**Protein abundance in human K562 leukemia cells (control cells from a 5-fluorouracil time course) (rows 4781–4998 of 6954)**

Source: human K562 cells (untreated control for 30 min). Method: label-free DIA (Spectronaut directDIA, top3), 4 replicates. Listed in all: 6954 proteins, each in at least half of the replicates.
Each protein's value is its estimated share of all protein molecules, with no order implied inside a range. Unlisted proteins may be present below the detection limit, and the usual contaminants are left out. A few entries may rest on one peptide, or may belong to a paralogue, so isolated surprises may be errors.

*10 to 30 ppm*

| gene | accession | description |
| --- | --- | --- |
| ACBD5 | Q5T8D3 | Acyl-CoA-binding domain-containing protein 5 |
| ALKBH2 | Q6NS38 | DNA oxidative demethylase ALKBH2 |
| ANAPC16 | Q96DE5 | Anaphase-promoting complex subunit 16 |
| APH1A | Q96BI3 | Gamma-secretase subunit APH-1A |
| ARHGAP6 | O43182 | Rho GTPase-activating protein 6 |
| ATP2B4 | P23634 | Plasma membrane calcium-transporting ATPase 4 |
| ATP7A | Q04656 | Copper-transporting ATPase 1 |
| BCAR1 | P56945 | Breast cancer anti-estrogen resistance protein 1 |
| BOD1L1 | Q8NFC6 | Biorientation of chromosomes in cell division protein 1-like 1 |
| BRWD1 | Q9NSI6 | Bromodomain and WD repeat-containing protein 1 |
| CASP2 | P42575 | Caspase-2 |
| CASP8 | Q14790 | Caspase-8 |
| CCDC127 | Q96BQ5 | Coiled-coil domain-containing protein 127 |
| CCHCR1 | Q8TD31 | Coiled-coil alpha-helical rod protein 1 |
| CCND3 | P30281 | G1/S-specific cyclin-D3 |
| CD82 | P27701 | CD82 antigen |
| CDC7 | O00311 | Cell division cycle 7-related protein kinase |
| CDKN2C | P42773 | Cyclin-dependent kinase 4 inhibitor C |
| CIR1 | Q86X95 | Corepressor interacting with RBPJ 1 |
| CLASRP | Q8N2M8 | CLK4-associating serine/arginine rich protein |
| CNOT11 | Q9UKZ1 | CCR4-NOT transcription complex subunit 11 |
| CTSS | P25774 | Cathepsin S |
| CXXC1 | Q9P0U4 | CXXC-type zinc finger protein 1 |
| DDX19B | Q9UMR2 | ATP-dependent RNA helicase DDX19B |
| DHX35 | Q9H5Z1 | Probable ATP-dependent RNA helicase DHX35 |
| DIS3L | Q8TF46 | DIS3-like exonuclease 1 |
| DNAJC6 | O75061 | Auxilin |
| DROSHA | Q9NRR4 | Ribonuclease 3 |
| DUSP9 | Q99956 | Dual specificity protein phosphatase 9 |
| E2F4 | Q16254 | Transcription factor E2F4 |
| EHBP1L1 | Q8N3D4 | EH domain-binding protein 1-like protein 1 |
| EP400 | Q96L91 | E1A-binding protein p400 |
| FBXO3 | Q9UK99 | F-box only protein 3 |
| FIS1 | Q9Y3D6 | Mitochondrial fission 1 protein |
| GATM | P50440 | Glycine amidinotransferase, mitochondrial |
| GNAQ | P50148 | Guanine nucleotide-binding protein G(q) subunit alpha |
| GOLGA5 | Q8TBA6 | Golgin subfamily A member 5 |
| GPT2 | Q8TD30 | Alanine aminotransferase 2 |
| GRIPAP1 | Q4V328 | GRIP1-associated protein 1 |
| GRK6 | P43250 | G protein-coupled receptor kinase 6 |
| GSTM4 | Q03013 | Glutathione S-transferase Mu 4 |
| HERC2 | O95714 | E3 ubiquitin-protein ligase HERC2 |
| ISG20L2 | Q9H9L3 | Interferon-stimulated 20 kDa exonuclease-like 2 |
| ITCH | Q96J02 | E3 ubiquitin-protein ligase Itchy homolog |
| LENG1 | Q96BZ8 | Leukocyte receptor cluster member 1 |
| LENG8 | Q96PV6 | Leukocyte receptor cluster member 8 |
| LRCH4 | O75427 | Leucine-rich repeat and calponin homology domain-containing protein 4 |
| LRRC20 | Q8TCA0 | Leucine-rich repeat-containing protein 20 |
| MAP7D1 | Q3KQU3 | MAP7 domain-containing protein 1 |
| MAP7D3 | Q8IWC1 | MAP7 domain-containing protein 3 |
| MICU1 | Q9BPX6 | Calcium uptake protein 1, mitochondrial |
| MICU2 | Q8IYU8 | Calcium uptake protein 2, mitochondrial |
| MOCS2 | O96007 | Molybdopterin synthase catalytic subunit |
| MTNAP1 | Q9BSJ5 | Mitochondrial nucleoid-associated protein 1 |
| NAT1 | P18440 | Arylamine N-acetyltransferase 1 |
| NCAPH2 | Q6IBW4 | Condensin-2 complex subunit H2 |
| NCOR1 | O75376 | Nuclear receptor corepressor 1 |
| NDE1 | Q9NXR1 | Nuclear distribution protein nudE homolog 1 |
| NEBL | O76041 | Nebulette |
| NEPRO | Q6NW34 | Nucleolus and neural progenitor protein |
| NOL4L | Q96MY1 | Nucleolar protein 4-like |
| NXT2 | Q9NPJ8 | NTF2-related export protein 2 |
| OSBPL2 | Q9H1P3 | Oxysterol-binding protein-related protein 2 |
| PDK3 | Q15120 | [Pyruvate dehydrogenase (acetyl-transferring)] kinase isozyme 3, mitochondrial |
| PEX6 | Q13608 | Peroxisomal ATPase PEX6 |
| PKN2 | Q16513 | Serine/threonine-protein kinase N2 |
| PRXL2A | Q9BRX8 | Peroxiredoxin-like 2A |
| RABIF | P47224 | Guanine nucleotide exchange factor MSS4 |
| RALA | P11233 | Ras-related protein Ral-A |
| RANBP6 | O60518 | Ran-binding protein 6 |
| RIGI | O95786 | Antiviral innate immune response receptor RIG-I |
| RIOK3 | O14730 | Serine/threonine-protein kinase RIO3 |
| RNF113A | O15541 | E3 ubiquitin-protein ligase RNF113A |
| RNF7 | Q9UBF6 | RING-box protein 2 |
| RNPC3 | Q96LT9 | RNA-binding region-containing protein 3 |
| RRM2B | Q7LG56 | Ribonucleoside-diphosphate reductase subunit M2 B |
| SCAP | Q12770 | Sterol regulatory element-binding protein cleavage-activating protein |
| SERPINI1 | Q99574 | Neuroserpin |
| SFT2D2 | O95562 | Vesicle transport protein SFT2B |
| SIPA1 | Q96FS4 | Signal-induced proliferation-associated protein 1 |
| SIRT5 | Q9NXA8 | NAD-dependent protein deacylase sirtuin-5, mitochondrial |
| SLC39A14 | Q15043 | Metal cation symporter ZIP14 |
| SMARCAL1 | Q9NZC9 | SWI/SNF-related matrix-associated actin-dependent regulator of chromatin subfamily A-like protein 1 |
| SP1 | P08047 | Transcription factor Sp1 |
| STK11IP | Q8N1F8 | Serine/threonine-protein kinase 11-interacting protein |
| STRIP1 | Q5VSL9 | Striatin-interacting protein 1 |
| SYS1 | Q8N2H4 | Protein SYS1 homolog |
| TMEM38B | Q9NVV0 | Trimeric intracellular cation channel type B |
| TONSL | Q96HA7 | Tonsoku-like protein |
| ULBP2 | Q9BZM5 | UL16-binding protein 2 |
| UQCC4 | Q4G0I0 | Ubiquinol-cytochrome c reductase complex assembly factor 4 |
| WDR24 | Q96S15 | GATOR2 complex protein WDR24 |
| WDR25 | Q64LD2 | WD repeat-containing protein 25 |
| ZC3H7A | Q8IWR0 | Zinc finger CCCH domain-containing protein 7A |
| ZNF148 | Q9UQR1 | Zinc finger protein 148 |
| ZNF365 | Q70YC4 | Talanin |

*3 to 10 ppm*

| gene name | accession | name |
| --- | --- | --- |
| ABHD5 | Q8WTS1 | 1-acylglycerol-3-phosphate O-acyltransferase ABHD5 |
| ADAM17 | P78536 | Disintegrin and metalloproteinase domain-containing protein 17 |
| ADAT3 | Q96EY9 | Probable inactive tRNA-specific adenosine deaminase-like protein 3 |
| ALKBH7 | Q9BT30 | Alpha-ketoglutarate-dependent dioxygenase alkB homolog 7, mitochondrial |
| AP3M2 | P53677 | AP-3 complex subunit mu-2 |
| ARFIP2 | P53365 | Arfaptin-2 |
| ATF7 | P17544 | Cyclic AMP-dependent transcription factor ATF-7 |
| ATP11B | Q9Y2G3 | Phospholipid-transporting ATPase IF |
| BLOC1S5 | Q8TDH9 | Biogenesis of lysosome-related organelles complex 1 subunit 5 |
| BNIP2 | Q12982 | BCL2/adenovirus E1B 19 kDa protein-interacting protein 2 |
| BRD7 | Q9NPI1 | Bromodomain-containing protein 7 |
| C4orf33 | Q8N1A6 | UPF0462 protein C4orf33 |
| CACNB1 | Q02641 | Voltage-dependent L-type calcium channel subunit beta-1 |
| CCDC59 | Q9P031 | Thyroid transcription factor 1-associated protein 26 |
| CDC42EP1 | Q00587 | Cdc42 effector protein 1 |
| CDCP1 | Q9H5V8 | CUB domain-containing protein 1 |
| CEBPB | P17676 | CCAAT/enhancer-binding protein beta |
| CENPM | Q9NSP4 | Centromere protein M |
| CEPT1 | Q9Y6K0 | Choline/ethanolaminephosphotransferase 1 |
| CERS2 | Q96G23 | Ceramide synthase 2 |
| CHAC2 | Q8WUX2 | Glutathione-specific gamma-glutamylcyclotransferase 2 |
| CHD3 | Q12873 | Chromodomain-helicase-DNA-binding protein 3 |
| CPNE2 | Q96FN4 | Copine-2 |
| CRBN | Q96SW2 | Protein cereblon |
| CTCF | P49711 | Transcriptional repressor CTCF |
| CYB5R4 | Q7L1T6 | Cytochrome b5 reductase 4 |
| CYTH2 | Q99418 | Cytohesin-2 |
| DCP2 | Q8IU60 | m7GpppN-mRNA hydrolase |
| DDA1 | Q9BW61 | DET1- and DDB1-associated protein 1 |
| DHRS12 | A0PJE2 | Dehydrogenase/reductase SDR family member 12 |
| DLG1 | Q12959 | Disks large homolog 1 |
| DMAC2L | Q99766 | ATP synthase subunit s, mitochondrial |
| DMXL1 | Q9Y485 | DmX-like protein 1 |
| DNA2 | P51530 | DNA replication ATP-dependent helicase/nuclease DNA2 |
| DOLPP1 | Q86YN1 | Dolichyldiphosphatase 1 |
| ECD | O95905 | Protein ecdysoneless homolog |
| ECHDC3 | Q96DC8 | Enoyl-CoA hydratase domain-containing protein 3, mitochondrial |
| ENOSF1 | Q7L5Y1 | Mitochondrial enolase superfamily member 1 |
| EXD2 | Q9NVH0 | Exonuclease 3'-5' domain-containing protein 2 |
| FBXO30 | Q8TB52 | F-box only protein 30 |
| FKBP7 | Q9Y680 | Peptidyl-prolyl cis-trans isomerase FKBP7 |
| FN1 | P02751 | Fibronectin |
| GDF15 | Q99988 | Growth/differentiation factor 15 |
| GLMP | Q8WWB7 | Glycosylated lysosomal membrane protein |
| GMEB2 | Q9UKD1 | Glucocorticoid modulatory element-binding protein 2 |
| GOSR2 | O14653 | Golgi SNAP receptor complex member 2 |
| GPAT4 | Q86UL3 | Glycerol-3-phosphate acyltransferase 4 |
| GTF2A2 | P52657 | Transcription initiation factor IIA subunit 2 |
| GTPBP3 | Q969Y2 | 5-taurinomethyluridine-[tRNA] synthase subunit GTPB3, mitochondrial |
| IKZF1 | Q13422 | DNA-binding protein Ikaros |
| IKZF4 | Q9H2S9 | Zinc finger protein Eos |
| ITPR2 | Q14571 | Inositol 1,4,5-trisphosphate-gated calcium channel ITPR2 |
| KCMF1 | Q9P0J7 | E3 ubiquitin-protein ligase KCMF1 |
| KDM2B | Q8NHM5 | Lysine-specific demethylase 2B |
| KIF20B | Q96Q89 | Kinesin-like protein KIF20B |
| KNL1 | Q8NG31 | Outer kinetochore KNL1 complex subunit KNL1 |
| LACTB | P83111 | Serine beta-lactamase-like protein LACTB, mitochondrial |
| LHPP | Q9H008 | Phospholysine phosphohistidine inorganic pyrophosphate phosphatase |
| LYRM2 | Q9NU23 | LYR motif-containing protein 2 |
| MED10 | Q9BTT4 | Mediator of RNA polymerase II transcription subunit 10 |
| MEN1 | O00255 | Menin |
| MGAT4C | Q9UBM8 | Alpha-1,3-mannosyl-glycoprotein 4-beta-N-acetylglucosaminyltransferase C |
| MRPL52 | Q86TS9 | Large ribosomal subunit protein mL52 |
| MRPS11 | P82912 | Small ribosomal subunit protein uS11m |
| MSH3 | P20585 | DNA mismatch repair protein Msh3 |
| MTFR1L | Q9H019 | Mitochondrial fission regulator 1-like |
| NFRKB | Q6P4R8 | Nuclear factor related to kappa-B-binding protein |
| NHLRC3 | Q5JS37 | NHL repeat-containing protein 3 |
| NT5C3B | Q969T7 | 7-methylguanosine phosphate-specific 5'-nucleotidase |
| NUBP1 | P53384 | Cytosolic Fe-S cluster assembly factor NUBP1 |
| OTUD4 | Q01804 | OTU domain-containing protein 4 |
| PEX3 | P56589 | Peroxisomal biogenesis factor 3 |
| PI4K2A | Q9BTU6 | Phosphatidylinositol 4-kinase type 2-alpha |
| PIP4P2 | Q8N4L2 | Type 2 phosphatidylinositol 4,5-bisphosphate 4-phosphatase |
| PIR | O00625 | Pirin |
| PKP2 | Q99959 | Plakophilin-2 |
| PLEKHA2 | Q9HB19 | Pleckstrin homology domain-containing family A member 2 |
| PLXNA1 | Q9UIW2 | Plexin-A1 |
| PMS2 | P54278 | Mismatch repair endonuclease PMS2 |
| PPHLN1 | Q8NEY8 | Periphilin-1 |
| PROSER2 | Q86WR7 | Proline and serine-rich protein 2 |
| PTS | Q03393 | 6-pyruvoyl tetrahydrobiopterin synthase |
| PXK | Q7Z7A4 | PX domain-containing protein kinase-like protein |
| RAB11FIP5 | Q9BXF6 | Rab11 family-interacting protein 5 |
| RAP1GAP | P47736 | Rap1 GTPase-activating protein 1 |
| RBFOX2 | O43251 | RNA binding protein fox-1 homolog 2 |
| RPP14 | O95059 | Ribonuclease P protein subunit p14 |
| RSBN1 | Q5VWQ0 | Lysine-specific demethylase 9 |
| RXRB | P28702 | Retinoic acid receptor RXR-beta |
| SEPSECS | Q9HD40 | O-phosphoseryl-tRNA(Sec) selenium transferase |
| SFXN4 | Q6P4A7 | Sideroflexin-4 |
| SLC18B1 | Q6NT16 | MFS-type transporter SLC18B1 |
| SLC25A32 | Q9H2D1 | Solute carrier family 25 member 32 |
| SLC25A36 | Q96CQ1 | Solute carrier family 25 member 36 |
| SLC38A7 | Q9NVC3 | Sodium-coupled neutral amino acid transporter 7 |
| SSNA1 | O43805 | Microtubule nucleation factor SSNA1 |
| STAG1 | Q8WVM7 | Cohesin subunit SA-1 |
| STARD7 | Q9NQZ5 | StAR-related lipid transfer protein 7, mitochondrial |
| TAPT1 | Q6NXT6 | Transmembrane anterior posterior transformation protein 1 homolog |
| TBC1D10B | Q4KMP7 | TBC1 domain family member 10B |
| TBC1D14 | Q9P2M4 | TBC1 domain family member 14 |
| TEX30 | Q5JUR7 | Testis-expressed protein 30 |
| TMEM230 | Q96A57 | Transmembrane protein 230 |
| TMEM63B | Q5T3F8 | Mechanosensitive cation channel TMEM63B |
| TOR2A | Q5JU69 | Torsin-2A |
| TOR3A | Q9H497 | Torsin-3A |
| TPM1 | P09493 | Tropomyosin alpha-1 chain |
| TRIP11 | Q15643 | Thyroid receptor-interacting protein 11 |
| TSC2 | P49815 | Tuberin |
| TSC22D1 | Q15714 | TSC22 domain family protein 1 |
| TTF2 | Q9UNY4 | Transcription termination factor 2 |
| UCKL1 | Q9NWZ5 | Uridine-cytidine kinase-like 1 |
| USF2 | Q15853 | Upstream stimulatory factor 2 |
| USP19 | O94966 | Ubiquitin carboxyl-terminal hydrolase 19 |
| USP25 | Q9UHP3 | Ubiquitin carboxyl-terminal hydrolase 25 |
| VPS13A | Q96RL7 | Intermembrane lipid transfer protein VPS13A |
| VPS37A | Q8NEZ2 | Vacuolar protein sorting-associated protein 37A |
| WRN | Q14191 | Bifunctional 3'-5' exonuclease/ATP-dependent helicase WRN |
| ZBTB33 | Q86T24 | Transcriptional regulator Kaiso |
| ZNF330 | Q9Y3S2 | Zinc finger protein 330 |
| ZNF593 | O00488 | Zinc finger protein 593 |
| ZNF782 | Q6ZMW2 | Zinc finger protein 782 |